# Phospholipid species in human neuroblastoma COG-N-144 cells

COG-N-144 is a human neuroblastoma cell line from a childhood cancer repository. The study tested whether reduced connectivity between the endoplasmic reticulum and mitochondria, organelles that cooperate in phospholipid synthesis, promotes multidrug resistance. Cells were grown in IMDM with 10% fetal bovine serum, and their Bligh-Dyer lipid extracts were measured by reversed-phase LC-QTOF in negative ion mode.

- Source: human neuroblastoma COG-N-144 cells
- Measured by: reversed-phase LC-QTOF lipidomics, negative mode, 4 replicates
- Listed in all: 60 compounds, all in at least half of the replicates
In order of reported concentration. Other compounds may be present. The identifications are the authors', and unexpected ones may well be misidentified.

1. PC 34:1
2. PC 36:1
3. PC 32:1
4. PC 36:2
5. PC 32:0
6. PC 34:2
7. PE 38:4
8. PI 38:4
9. PC 34:0
10. PE 38:3
11. PE 36:2
12. PE 34:1
13. PC 30:1
14. PC 36:4
15. PC 38:3
16. PC 36:3
17. PE 40:4
18. PC 38:4
19. PI 38:3
20. PC 38:6
21. PE 40:6
22. PC 38:5
23. PI 38:5
24. PE 40:7
25. PC 40:7
26. PE 32:0
27. PE 40:5
28. PE 38:6
29. PC 40:4
30. PI 36:4
31. PE 36:1
32. PE 36:4
33. PC 38:2
34. PE 34:0
35. PE 36:3
36. PC 38:1
37. LPC 16:0
38. LPE 18:0
39. PE 32:1
40. LPC 18:1
41. PI 38:2
42. PI 40:4
43. PI 36:3
44. PC 42:4
45. PI 40:5
46. LPE O-18:1
47. PI 34:1
48. LPE 20:0
49. PE 38:1
50. PI 40:7
51. LPE 18:1
52. PI 34:2
53. PI 38:6
54. LPE O-18:2
55. LPE 16:0
56. LPE O-20:1
57. PI 36:5
58. LPE 20:1
59. LPI 18:0
60. PI 34:3

PC 34:1 is well ahead of every other species. PI 38:4, the typical stearoyl-arachidonoyl inositol lipid, ranks among the top ten, above most PE species, and PI 38:3 and PI 38:5 rank in the upper half of the list.